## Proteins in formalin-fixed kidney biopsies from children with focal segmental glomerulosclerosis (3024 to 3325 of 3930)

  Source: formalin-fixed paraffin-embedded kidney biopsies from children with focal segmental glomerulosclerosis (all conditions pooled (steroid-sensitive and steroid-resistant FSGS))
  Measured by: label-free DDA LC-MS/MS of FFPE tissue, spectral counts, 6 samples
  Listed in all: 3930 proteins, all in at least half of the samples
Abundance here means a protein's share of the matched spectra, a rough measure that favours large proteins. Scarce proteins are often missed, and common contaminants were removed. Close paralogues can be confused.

| symbol | accession | protein name | share (ppm) | detected in |
| --- | --- | --- | --- | --- |
| PDK1 | Q15118 | [Pyruvate dehydrogenase (acetyl-transferring)] kinase isozyme 1, mitochondrial | 42 | 5/6 |
| SEPTIN4 | O43236 | Septin-4 | 42 | 5/6 |
| COG5 | Q9UP83 | Conserved oligomeric Golgi complex subunit 5 | 42 | 5/6 |
| ACOT11 | Q8WXI4 | Acyl-coenzyme A thioesterase 11 | 41 | 5/6 |
| MPO | P05164 | Myeloperoxidase | 41 | 3/6 |
| VIPAS39 | Q9H9C1 | Spermatogenesis-defective protein 39 homolog | 41 | 3/6 |
| RABGAP1 | Q9Y3P9 | Rab GTPase-activating protein 1 | 41 | 6/6 |
| ALKBH5 | Q6P6C2 | RNA demethylase ALKBH5 | 41 | 6/6 |
| EIF3K | Q9UBQ5 | Eukaryotic translation initiation factor 3 subunit K | 41 | 6/6 |
| EGFR | P00533 | Epidermal growth factor receptor | 41 | 6/6 |
| SIN3A | Q96ST3 | Paired amphipathic helix protein Sin3a | 41 | 6/6 |
| BLOC1S1 | P78537 | Biogenesis of lysosome-related organelles complex 1 subunit 1 | 41 | 6/6 |
| RHEB | Q15382 | GTP-binding protein Rheb | 41 | 5/6 |
| XPC | Q01831 | DNA repair protein complementing XP-C cells | 41 | 6/6 |
| FERMT3 | Q86UX7 | Fermitin family homolog 3 | 41 | 6/6 |
| SLC17A5 | Q9NRA2 | Sialin | 41 | 6/6 |
| ARRB1 | P49407 | Beta-arrestin-1 | 41 | 6/6 |
| ECSIT | Q9BQ95 | Evolutionarily conserved signaling intermediate in Toll pathway, mitochondrial | 41 | 4/6 |
| MRPL17 | Q9NRX2 | Large ribosomal subunit protein bL17m | 41 | 6/6 |
| CRTAP | O75718 | Cartilage-associated protein | 41 | 5/6 |
| MTMR10 | Q9NXD2 | Myotubularin-related protein 10 | 41 | 5/6 |
| MTMR14 | Q8NCE2 | Phosphatidylinositol-3,5-bisphosphate 3-phosphatase MTMR14 | 41 | 6/6 |
| BYSL | Q13895 | Bystin | 41 | 6/6 |
| GTF3C1 | Q12789 | General transcription factor 3C polypeptide 1 | 41 | 6/6 |
| PALS1 | Q8N3R9 | Protein PALS1 | 41 | 5/6 |
| DTNB | O60941 | Dystrobrevin beta | 41 | 5/6 |
| LZTFL1 | Q9NQ48 | Leucine zipper transcription factor-like protein 1 | 41 | 5/6 |
| TMCO1 | Q9UM00 | Calcium load-activated calcium channel | 41 | 6/6 |
| PLGRKT | Q9HBL7 | Plasminogen receptor (KT) | 41 | 6/6 |
| AIDA | Q96BJ3 | Axin interactor, dorsalization-associated protein | 41 | 6/6 |
| NDUFA7 | O95182 | NADH dehydrogenase [ubiquinone] 1 alpha subcomplex subunit 7 | 41 | 6/6 |
| AMDHD1 | Q96NU7 | Probable imidazolonepropionase | 41 | 4/6 |
| GSK3A | P49840 | Glycogen synthase kinase-3 alpha | 41 | 5/6 |
| TRIM3 | O75382 | Tripartite motif-containing protein 3 | 41 | 4/6 |
| SLC27A3 | Q5K4L6 | Long-chain fatty acid transport protein 3 | 41 | 4/6 |
| CGN | Q9P2M7 | Cingulin | 41 | 4/6 |
| HCLS1 | P14317 | Hematopoietic lineage cell-specific protein | 41 | 4/6 |
| RAB13 | P51153 | Ras-related protein Rab-13 | 41 | 5/6 |
| MICAL1 | Q8TDZ2 | [F-actin]-monooxygenase MICAL1 | 41 | 5/6 |
| HACL1 | Q9UJ83 | 2-hydroxyacyl-CoA lyase 1 | 41 | 5/6 |
| ATG7 | O95352 | Ubiquitin-like modifier-activating enzyme ATG7 | 41 | 5/6 |
| ITGAM | P11215 | Integrin alpha-M | 41 | 5/6 |
| ALKBH7 | Q9BT30 | Alpha-ketoglutarate-dependent dioxygenase alkB homolog 7, mitochondrial | 41 | 5/6 |
| SLC25A22 | Q9H936 | Mitochondrial glutamate carrier 1 | 41 | 5/6 |
| GSPT1 | P15170 | Eukaryotic peptide chain release factor GTP-binding subunit ERF3A | 41 | 4/6 |
| ZNF326 | Q5BKZ1 | DBIRD complex subunit ZNF326 | 41 | 5/6 |
| HINT3 | Q9NQE9 | Adenosine 5'-monophosphoramidase HINT3 | 41 | 5/6 |
| ARL6 | Q9H0F7 | ADP-ribosylation factor-like protein 6 | 41 | 5/6 |
| MRPL3 | P09001 | Large ribosomal subunit protein uL3m | 41 | 5/6 |
| SLC30A9 | Q6PML9 | Proton-coupled zinc antiporter SLC30A9, mitochondrial | 41 | 5/6 |
| DMD | P11532 | Dystrophin | 41 | 5/6 |
| HSD17B14 | Q9BPX1 | L-fucose dehydrogenase | 41 | 5/6 |
| MED1 | Q15648 | Mediator of RNA polymerase II transcription subunit 1 | 41 | 6/6 |
| RAB11FIP1 | Q6WKZ4 | Rab11 family-interacting protein 1 | 41 | 6/6 |
| RPF2 | Q9H7B2 | Ribosome production factor 2 homolog | 41 | 5/6 |
| CCS | O14618 | Copper chaperone for superoxide dismutase | 41 | 6/6 |
| EPB41 | P11171 | Protein 4.1 | 41 | 5/6 |
| COL5A2 | P05997 | Collagen alpha-2(V) chain | 41 | 5/6 |
| PTPRD | P23468 | Receptor-type tyrosine-protein phosphatase delta | 41 | 5/6 |
| DCTD | P32321 | Deoxycytidylate deaminase | 40 | 4/6 |
| SURF1 | Q15526 | Surfeit locus protein 1 | 40 | 4/6 |
| ARMCX1 | Q9P291 | Armadillo repeat-containing X-linked protein 1 | 40 | 4/6 |
| COA6 | Q5JTJ3 | Cytochrome c oxidase assembly factor 6 homolog | 40 | 5/6 |
| COMTD1 | Q86VU5 | Catechol O-methyltransferase domain-containing protein 1 | 40 | 5/6 |
| TFB2M | Q9H5Q4 | Dimethyladenosine transferase 2, mitochondrial | 40 | 5/6 |
| PRKACB | P22694 | cAMP-dependent protein kinase catalytic subunit beta | 40 | 6/6 |
| MBOAT7 | Q96N66 | Membrane-bound acylglycerophosphatidylinositol O-acyltransferase MBOAT7 | 40 | 6/6 |
| TFB1M | Q8WVM0 | Dimethyladenosine transferase 1, mitochondrial | 40 | 5/6 |
| BABAM2 | Q9NXR7 | BRISC and BRCA1-A complex member 2 | 40 | 5/6 |
| HOOK3 | Q86VS8 | Protein Hook homolog 3 | 40 | 4/6 |
| SYNE1 | Q8NF91 | Nesprin-1 | 40 | 4/6 |
| EPX | P11678 | Eosinophil peroxidase | 40 | 4/6 |
| ARSA | P15289 | Arylsulfatase A | 40 | 5/6 |
| SLCO4C1 | Q6ZQN7 | Solute carrier organic anion transporter family member 4C1 | 40 | 5/6 |
| MRPL22 | Q9NWU5 | Large ribosomal subunit protein uL22m | 40 | 6/6 |
| OGA | O60502 | Protein O-GlcNAcase | 40 | 6/6 |
| ITM2B | Q9Y287 | Integral membrane protein 2B | 40 | 6/6 |
| SMAP1 | Q8IYB5 | Stromal membrane-associated protein 1 | 40 | 6/6 |
| TMTC3 | Q6ZXV5 | Protein O-mannosyl-transferase TMTC3 | 40 | 6/6 |
| LNPK | Q9C0E8 | Endoplasmic reticulum junction formation protein lunapark | 40 | 5/6 |
| SLC22A5 | O76082 | Organic cation/carnitine transporter 2 | 40 | 5/6 |
| WDR18 | Q9BV38 | WD repeat-containing protein 18 | 40 | 6/6 |
| OMA1 | Q96E52 | Metalloendopeptidase OMA1, mitochondrial | 40 | 5/6 |
| GIGYF2 | Q6Y7W6 | GRB10-interacting GYF protein 2 | 40 | 5/6 |
| AHCYL2 | Q96HN2 | Adenosylhomocysteinase 3 | 40 | 6/6 |
| UQCC2 | Q9BRT2 | Ubiquinol-cytochrome c reductase complex assembly factor 2 | 40 | 6/6 |
| TRA2A | Q13595 | Transformer-2 protein homolog alpha | 40 | 5/6 |
| BCR | P11274 | Breakpoint cluster region protein | 40 | 5/6 |
| NUP188 | Q5SRE5 | Nucleoporin NUP188 | 40 | 5/6 |
| MRPS26 | Q9BYN8 | Small ribosomal subunit protein mS26 | 40 | 5/6 |
| IRF2BP1 | Q8IU81 | Interferon regulatory factor 2-binding protein 1 | 40 | 5/6 |
| PTDSS1 | P48651 | Phosphatidylserine synthase 1 | 40 | 5/6 |
| KCP | Q6ZWJ8 | Kielin/chordin-like protein | 40 | 5/6 |
| MINPP1 | Q9UNW1 | Multiple inositol polyphosphate phosphatase 1 | 40 | 6/6 |
| KPNA3 | O00505 | Importin subunit alpha-4 | 40 | 5/6 |
| VAV2 | P52735 | Guanine nucleotide exchange factor VAV2 | 40 | 4/6 |
| CDC23 | Q9UJX2 | Cell division cycle protein 23 homolog | 40 | 6/6 |
| MRPS16 | Q9Y3D3 | Small ribosomal subunit protein bS16m | 40 | 6/6 |
| USP39 | Q53GS9 | Ubiquitin carboxyl-terminal hydrolase 39 | 40 | 5/6 |
| USP24 | Q9UPU5 | Ubiquitin carboxyl-terminal hydrolase 24 | 40 | 5/6 |
| SLC47A1 | Q96FL8 | Multidrug and toxin extrusion protein 1 | 40 | 5/6 |
| OPA3 | Q9H6K4 | Optic atrophy 3 protein | 40 | 5/6 |
| PTPRF | P10586 | Receptor-type tyrosine-protein phosphatase F | 40 | 4/6 |
| LMCD1 | Q9NZU5 | LIM and cysteine-rich domains protein 1 | 40 | 3/6 |
| CLIP1 | P30622 | CAP-Gly domain-containing linker protein 1 | 40 | 5/6 |
| DCUN1D1 | Q96GG9 | DCN1-like protein 1 | 40 | 5/6 |
| RASA1 | P20936 | Ras GTPase-activating protein 1 | 40 | 4/6 |
| TTC36 | A6NLP5 | Tetratricopeptide repeat protein 36 | 40 | 4/6 |
| CPS1 | P31327 | Carbamoyl-phosphate synthase [ammonia], mitochondrial | 40 | 4/6 |
| MCTS1 | Q9ULC4 | Malignant T-cell-amplified sequence 1 | 40 | 4/6 |
| TBXAS1 | P24557 | Thromboxane-A synthase | 40 | 4/6 |
| CD59 | P13987 | CD59 glycoprotein | 39 | 4/6 |
| GLUL | P15104 | Glutamine synthetase | 39 | 4/6 |
| AGR2 | O95994 | Anterior gradient protein 2 homolog | 39 | 4/6 |
| SFRP1 | Q8N474 | Secreted frizzled-related protein 1 | 39 | 4/6 |
| PYCARD | Q9ULZ3 | Apoptosis-associated speck-like protein containing a CARD | 39 | 4/6 |
| PTX3 | P26022 | Pentraxin-related protein PTX3 | 39 | 4/6 |
| ENO2 | P09104 | Gamma-enolase | 39 | 4/6 |
| SNF8 | Q96H20 | Vacuolar-sorting protein SNF8 | 39 | 5/6 |
| YKT6 | O15498 | Synaptobrevin homolog YKT6 | 39 | 5/6 |
| ELOC | Q15369 | Elongin-C | 39 | 5/6 |
| SPG21 | Q9NZD8 | Maspardin | 39 | 4/6 |
| GRK2 | P25098 | Beta-adrenergic receptor kinase 1 | 39 | 4/6 |
| SLC17A3 | O00476 | Sodium-dependent phosphate transport protein 4 | 39 | 5/6 |
| LYSMD4 | Q5XG99 | LysM and putative peptidoglycan-binding domain-containing protein 4 | 39 | 5/6 |
| GCAT | O75600 | 2-amino-3-ketobutyrate coenzyme A ligase, mitochondrial | 39 | 5/6 |
| RASAL1 | O95294 | RasGAP-activating-like protein 1 | 39 | 5/6 |
| ALCAM | Q13740 | CD166 antigen | 39 | 5/6 |
| APCS | P02743 | Serum amyloid P-component | 39 | 5/6 |
| MYH6 | P13533 | Myosin-6 | 39 | 5/6 |
| SLC7A8 | Q9UHI5 | Large neutral amino acids transporter small subunit 2 | 39 | 5/6 |
| MSH2 | P43246 | DNA mismatch repair protein Msh2 | 39 | 5/6 |
| IKBIP | Q70UQ0 | Inhibitor of nuclear factor kappa-B kinase-interacting protein | 39 | 5/6 |
| ALPL | P05186 | Alkaline phosphatase, tissue-nonspecific isozyme | 39 | 5/6 |
| GOSR2 | O14653 | Golgi SNAP receptor complex member 2 | 39 | 5/6 |
| PPIC | P45877 | Peptidyl-prolyl cis-trans isomerase C | 39 | 5/6 |
| MCM5 | P33992 | DNA replication licensing factor MCM5 | 39 | 4/6 |
| ARHGDIB | P52566 | Rho GDP-dissociation inhibitor 2 | 39 | 4/6 |
| CCNY | Q8ND76 | Cyclin-Y | 39 | 4/6 |
| NUP54 | Q7Z3B4 | Nucleoporin p54 | 39 | 4/6 |
| PPIG | Q13427 | Peptidyl-prolyl cis-trans isomerase G | 39 | 5/6 |
| CAPN5 | O15484 | Calpain-5 | 39 | 5/6 |
| ENPP3 | O14638 | Ectonucleotide pyrophosphatase/phosphodiesterase family member 3 | 39 | 5/6 |
| PPIL1 | Q9Y3C6 | Peptidyl-prolyl cis-trans isomerase-like 1 | 39 | 5/6 |
| DDX60 | Q8IY21 | Probable ATP-dependent RNA helicase DDX60 | 39 | 5/6 |
| AP1M2 | Q9Y6Q5 | AP-1 complex subunit mu-2 | 39 | 5/6 |
| SGPL1 | O95470 | Sphingosine-1-phosphate lyase 1 | 39 | 4/6 |
| NDUFB7 | P17568 | NADH dehydrogenase [ubiquinone] 1 beta subcomplex subunit 7 | 39 | 5/6 |
| BASP1 | P80723 | Brain acid soluble protein 1 | 39 | 5/6 |
| PITPNB | P48739 | Phosphatidylinositol transfer protein beta isoform | 39 | 5/6 |
| C1QC | P02747 | Complement C1q subcomponent subunit C | 39 | 5/6 |
| TMED5 | Q9Y3A6 | Transmembrane emp24 domain-containing protein 5 | 39 | 5/6 |
| RNMT | O43148 | mRNA cap guanine-N(7) methyltransferase | 39 | 4/6 |
| CTPS2 | Q9NRF8 | CTP synthase 2 | 39 | 4/6 |
| POFUT1 | Q9H488 | GDP-fucose protein O-fucosyltransferase 1 | 39 | 4/6 |
| SAE1 | Q9UBE0 | SUMO-activating enzyme subunit 1 | 39 | 4/6 |
| MFAP4 | P55083 | Microfibril-associated glycoprotein 4 | 39 | 4/6 |
| MRPS18B | Q9Y676 | Small ribosomal subunit protein mS40 | 39 | 4/6 |
| NCALD | P61601 | Neurocalcin-delta | 39 | 5/6 |
| EFNB1 | P98172 | Ephrin-B1 | 39 | 5/6 |
| EML1 | O00423 | Echinoderm microtubule-associated protein-like 1 | 39 | 5/6 |
| ASMTL | O95671 | Probable bifunctional dTTP/UTP pyrophosphatase/methyltransferase protein | 38 | 5/6 |
| NAPEPLD | Q6IQ20 | N-acyl-phosphatidylethanolamine-hydrolyzing phospholipase D | 38 | 5/6 |
| FHOD1 | Q9Y613 | FH1/FH2 domain-containing protein 1 | 38 | 5/6 |
| NEDD8 | Q15843 | Ubiquitin-like protein NEDD8 | 38 | 4/6 |
| WDR82 | Q6UXN9 | WD repeat-containing protein 82 | 38 | 4/6 |
| NDUFA3 | O95167 | NADH dehydrogenase [ubiquinone] 1 alpha subcomplex subunit 3 | 38 | 5/6 |
| SPTB | P11277 | Spectrin beta chain, erythrocytic | 38 | 4/6 |
| STAM | Q92783 | Signal transducing adapter molecule 1 | 38 | 4/6 |
| NQO1 | P15559 | NAD(P)H dehydrogenase [quinone] 1 | 38 | 3/6 |
| NOL3 | O60936 | Nucleolar protein 3 | 38 | 4/6 |
| VPS50 | Q96JG6 | Syndetin | 38 | 4/6 |
| TRRAP | Q9Y4A5 | Transformation/transcription domain-associated protein | 38 | 4/6 |
| S100A13 | Q99584 | Protein S100-A13 | 38 | 4/6 |
| LRRC32 | Q14392 | Transforming growth factor beta activator LRRC32 | 38 | 4/6 |
| CTSS | P25774 | Cathepsin S | 38 | 4/6 |
| TRMT112 | Q9UI30 | Multifunctional methyltransferase subunit TRM112-like protein | 38 | 4/6 |
| COX6A1 | P12074 | Cytochrome c oxidase subunit 6A1, mitochondrial | 38 | 3/6 |
| GRB14 | Q14449 | Growth factor receptor-bound protein 14 | 38 | 4/6 |
| DHX38 | Q92620 | Pre-mRNA-splicing factor ATP-dependent RNA helicase PRP16 | 38 | 4/6 |
| SH3BGRL3 | Q9H299 | SH3 domain-binding glutamic acid-rich-like protein 3 | 37 | 4/6 |
| DENR | O43583 | Density-regulated protein | 37 | 4/6 |
| GATB | O75879 | Glutamyl-tRNA(Gln) amidotransferase subunit B, mitochondrial | 37 | 4/6 |
| MRPL46 | Q9H2W6 | Large ribosomal subunit protein mL46 | 37 | 3/6 |
| PLBD1 | Q6P4A8 | Phospholipase B-like 1 | 37 | 3/6 |
| PTPRC | P08575 | Receptor-type tyrosine-protein phosphatase C | 37 | 3/6 |
| IGFALS | P35858 | Insulin-like growth factor-binding protein complex acid labile subunit | 36 | 4/6 |
| IRF2BP2 | Q7Z5L9 | Interferon regulatory factor 2-binding protein 2 | 36 | 4/6 |
| ITGB3 | P05106 | Integrin beta-3 | 36 | 4/6 |
| PTK2B | Q14289 | Protein-tyrosine kinase 2-beta | 35 | 4/6 |
| APOL2 | Q9BQE5 | Apolipoprotein L2 | 35 | 4/6 |
| PEX5 | P50542 | Peroxisomal targeting signal 1 receptor | 35 | 4/6 |
| AKR1B10 | O60218 | Aldo-keto reductase family 1 member B10 | 35 | 3/6 |
| PDGFRB | P09619 | Platelet-derived growth factor receptor beta | 35 | 4/6 |
| SART1 | O43290 | U4/U6.U5 tri-snRNP-associated protein 1 | 34 | 6/6 |
| DUSP9 | Q99956 | Dual specificity protein phosphatase 9 | 34 | 6/6 |
| COG3 | Q96JB2 | Conserved oligomeric Golgi complex subunit 3 | 34 | 6/6 |
| MEMO1 | Q9Y316 | Protein MEMO1 | 34 | 5/6 |
| CPSF3 | Q9UKF6 | Cleavage and polyadenylation specificity factor subunit 3 | 34 | 6/6 |
| FAM234A | Q9H0X4 | Protein FAM234A | 34 | 6/6 |
| ARFGAP1 | Q8N6T3 | ADP-ribosylation factor GTPase-activating protein 1 | 34 | 5/6 |
| SLC9A3 | P48764 | Sodium/hydrogen exchanger 3 | 34 | 5/6 |
| CADM1 | Q9BY67 | Cell adhesion molecule 1 | 34 | 6/6 |
| CC2D1B | Q5T0F9 | Coiled-coil and C2 domain-containing protein 1B | 34 | 6/6 |
| LSM12 | Q3MHD2 | Protein LSM12 | 34 | 5/6 |
| RPA2 | P15927 | Replication protein A 32 kDa subunit | 34 | 6/6 |
| NPTN | Q9Y639 | Neuroplastin | 34 | 6/6 |
| CHMP4A | Q9BY43 | Charged multivesicular body protein 4a | 34 | 6/6 |
| CUL1 | Q13616 | Cullin-1 | 34 | 6/6 |
| QTRT1 | Q9BXR0 | Queuine tRNA-ribosyltransferase catalytic subunit 1 | 34 | 6/6 |
| PEX11G | Q96HA9 | Peroxisomal membrane protein 11C | 34 | 6/6 |
| RAP2A | P10114 | Ras-related protein Rap-2a | 34 | 4/6 |
| EIF1AY | O14602 | Eukaryotic translation initiation factor 1A, Y-chromosomal | 34 | 5/6 |
| COMMD6 | Q7Z4G1 | COMM domain-containing protein 6 | 34 | 5/6 |
| SUPT6H | Q7KZ85 | Transcription elongation factor SPT6 | 34 | 5/6 |
| GDAP1 | Q8TB36 | Ganglioside-induced differentiation-associated protein 1 | 34 | 5/6 |
| TRAPPC5 | Q8IUR0 | Trafficking protein particle complex subunit 5 | 34 | 5/6 |
| RAB35 | Q15286 | Ras-related protein Rab-35 | 34 | 5/6 |
| SIRT2 | Q8IXJ6 | NAD-dependent protein deacetylase sirtuin-2 | 34 | 5/6 |
| RAB17 | Q9H0T7 | Ras-related protein Rab-17 | 34 | 3/6 |
| VPS11 | Q9H270 | Vacuolar protein sorting-associated protein 11 homolog | 34 | 4/6 |
| AVL9 | Q8NBF6 | Late secretory pathway protein AVL9 homolog | 34 | 4/6 |
| ACOT4 | Q8N9L9 | Peroxisomal succinyl-coenzyme A thioesterase | 34 | 4/6 |
| BAG2 | O95816 | BAG family molecular chaperone regulator 2 | 34 | 4/6 |
| MYO5B | Q9ULV0 | Unconventional myosin-Vb | 34 | 4/6 |
| GYG1 | P46976 | Glycogenin-1 | 34 | 6/6 |
| C4A | P0C0L4 | Complement C4-A | 34 | 6/6 |
| LETMD1 | Q6P1Q0 | LETM1 domain-containing protein 1 | 34 | 5/6 |
| PAAF1 | Q9BRP4 | Proteasomal ATPase-associated factor 1 | 34 | 5/6 |
| PLEKHA2 | Q9HB19 | Pleckstrin homology domain-containing family A member 2 | 34 | 6/6 |
| DNAJC8 | O75937 | DnaJ homolog subfamily C member 8 | 34 | 6/6 |
| PARD6B | Q9BYG5 | Partitioning defective 6 homolog beta | 34 | 6/6 |
| LGALS8 | O00214 | Galectin-8 | 34 | 5/6 |
| MCAM | P43121 | Cell surface glycoprotein MUC18 | 34 | 4/6 |
| PPP6R2 | O75170 | Serine/threonine-protein phosphatase 6 regulatory subunit 2 | 34 | 4/6 |
| KLC1 | Q07866 | Kinesin light chain 1 | 34 | 4/6 |
| GALNT11 | Q8NCW6 | Polypeptide N-acetylgalactosaminyltransferase 11 | 34 | 4/6 |
| DNAJB2 | P25686 | DnaJ homolog subfamily B member 2 | 33 | 4/6 |
| COQ7 | Q99807 | NADPH-dependent 3-demethoxyubiquinone 3-hydroxylase, mitochondrial | 33 | 4/6 |
| MAN2B2 | Q9Y2E5 | Epididymis-specific alpha-mannosidase | 33 | 3/6 |
| DNMT1 | P26358 | DNA (cytosine-5)-methyltransferase 1 | 33 | 4/6 |
| EIPR1 | Q53HC9 | EARP and GARP complex-interacting protein 1 | 33 | 4/6 |
| XPOT | O43592 | Exportin-T | 33 | 4/6 |
| STEAP4 | Q687X5 | Metalloreductase STEAP4 | 33 | 4/6 |
| RASIP1 | Q5U651 | Ras-interacting protein 1 | 33 | 4/6 |
| KANK3 | Q6NY19 | KN motif and ankyrin repeat domain-containing protein 3 | 33 | 4/6 |
| ILKAP | Q9H0C8 | Integrin-linked kinase-associated serine/threonine phosphatase 2C | 33 | 4/6 |
| MRPL16 | Q9NX20 | Large ribosomal subunit protein uL16m | 33 | 4/6 |
| RPL26L1 | Q9UNX3 | Ribosomal protein uL24-like | 33 | 4/6 |
| TUBAL3 | A6NHL2 | Tubulin alpha chain-like 3 | 33 | 4/6 |
| SWAP70 | Q9UH65 | Switch-associated protein 70 | 33 | 5/6 |
| CTBP2 | P56545 | C-terminal-binding protein 2 | 33 | 4/6 |
| CARD19 | Q96LW7 | Caspase recruitment domain-containing protein 19 | 33 | 5/6 |
| TAP2 | Q03519 | Antigen peptide transporter 2 | 33 | 5/6 |
| PHKB | Q93100 | Phosphorylase b kinase regulatory subunit beta | 33 | 5/6 |
| ELMO2 | Q96JJ3 | Engulfment and cell motility protein 2 | 33 | 4/6 |
| HACE1 | Q8IYU2 | E3 ubiquitin-protein ligase HACE1 | 33 | 4/6 |
| TMEM245 | Q9H330 | Transmembrane protein 245 | 33 | 4/6 |
| CAV1 | Q03135 | Caveolin-1 | 33 | 4/6 |
| KAT7 | O95251 | Histone acetyltransferase KAT7 | 33 | 3/6 |
| PLCL1 | Q15111 | Inactive phospholipase C-like protein 1 | 33 | 3/6 |
| PADI2 | Q9Y2J8 | Protein-arginine deiminase type-2 | 33 | 4/6 |
| CLASP1 | Q7Z460 | CLIP-associating protein 1 | 33 | 5/6 |
| AMFR | Q9UKV5 | E3 ubiquitin-protein ligase AMFR | 33 | 5/6 |
| DPF2 | Q92785 | Zinc finger protein ubi-d4 | 33 | 5/6 |
| TUBGCP2 | Q9BSJ2 | Gamma-tubulin complex component 2 | 33 | 6/6 |
| POLR2C | P19387 | DNA-directed RNA polymerase II subunit RPB3 | 33 | 6/6 |
| CENPV | Q7Z7K6 | Centromere protein V | 33 | 5/6 |
| NNMT | P40261 | Nicotinamide N-methyltransferase | 33 | 3/6 |
| ZPR1 | O75312 | Zinc finger protein ZPR1 | 33 | 5/6 |
| COX7C | P15954 | Cytochrome c oxidase subunit 7C, mitochondrial | 33 | 6/6 |
| SEC63 | Q9UGP8 | Translocation protein SEC63 homolog | 33 | 5/6 |
| PNPLA8 | Q9NP80 | Calcium-independent phospholipase A2-gamma | 33 | 6/6 |
| CAMK2G | Q13555 | Calcium/calmodulin-dependent protein kinase type II subunit gamma | 33 | 6/6 |
| TBC1D22A | Q8WUA7 | TBC1 domain family member 22A | 33 | 5/6 |
| PAXX | Q9BUH6 | Protein PAXX | 33 | 5/6 |
| TIMM23/TIMM23B | O14925 | Mitochondrial import inner membrane translocase subunit Tim23 | 33 | 6/6 |
| VKORC1L1 | Q8N0U8 | Vitamin K epoxide reductase complex subunit 1-like protein 1 | 33 | 6/6 |
| TRAPPC11 | Q7Z392 | Trafficking protein particle complex subunit 11 | 33 | 6/6 |
| PPP6C | O00743 | Serine/threonine-protein phosphatase 6 catalytic subunit | 33 | 4/6 |
| VPS53 | Q5VIR6 | Vacuolar protein sorting-associated protein 53 homolog | 33 | 4/6 |
| METAP1 | P53582 | Methionine aminopeptidase 1 | 33 | 4/6 |
| FEN1 | P39748 | Flap endonuclease 1 | 32 | 5/6 |
| COG6 | Q9Y2V7 | Conserved oligomeric Golgi complex subunit 6 | 32 | 5/6 |
| COA3 | Q9Y2R0 | Cytochrome c oxidase assembly factor 3 homolog, mitochondrial | 32 | 5/6 |
| KIDINS220 | Q9ULH0 | Kinase D-interacting substrate of 220 kDa | 32 | 5/6 |
| VPS26B | Q4G0F5 | Vacuolar protein sorting-associated protein 26B | 32 | 5/6 |
| FKBP10 | Q96AY3 | Peptidyl-prolyl cis-trans isomerase FKBP10 | 32 | 5/6 |
| DNASE2 | O00115 | Deoxyribonuclease-2-alpha | 32 | 5/6 |
| PPP3CA | Q08209 | Protein phosphatase 3 catalytic subunit alpha | 32 | 5/6 |
| CHL1 | O00533 | Neural cell adhesion molecule L1-like protein | 32 | 5/6 |
| INTS9 | Q9NV88 | Integrator complex subunit 9 | 32 | 5/6 |
| PDPK1 | O15530 | 3-phosphoinositide-dependent protein kinase 1 | 32 | 5/6 |
| BPNT2 | Q9NX62 | Golgi-resident adenosine 3',5'-bisphosphate 3'-phosphatase | 32 | 5/6 |
| PRPF38A | Q8NAV1 | Pre-mRNA-splicing factor 38A | 32 | 5/6 |
| FRK | P42685 | Tyrosine-protein kinase FRK | 32 | 5/6 |
| RAE1 | P78406 | mRNA export factor RAE1 | 32 | 5/6 |
| RUFY3 | Q7L099 | Protein RUFY3 | 32 | 5/6 |
| ARHGEF16 | Q5VV41 | Rho guanine nucleotide exchange factor 16 | 32 | 5/6 |
| BRIX1 | Q8TDN6 | Ribosome biogenesis protein BRX1 homolog | 32 | 5/6 |
| PPP1R12C | Q9BZL4 | Protein phosphatase 1 regulatory subunit 12C | 32 | 5/6 |
| DCTPP1 | Q9H773 | dCTP pyrophosphatase 1 | 32 | 5/6 |